# DPH2 (2-(3-amino-3-carboxypropyl)histidine synthase subunit 2), Gallus gallus [Q5ZKI2]

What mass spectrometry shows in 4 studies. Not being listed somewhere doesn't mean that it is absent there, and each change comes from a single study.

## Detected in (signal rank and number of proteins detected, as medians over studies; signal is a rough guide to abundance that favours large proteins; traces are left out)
* DT40 cells — #2500 of 5100 (2 studies, 2200 to 2800)
* midbrain — #3200 of 5800 (1 study)
* bursa of Fabricius (Gallus gallus with Reticuloendotheliosis virus) — #3700 of 5600 (1 study)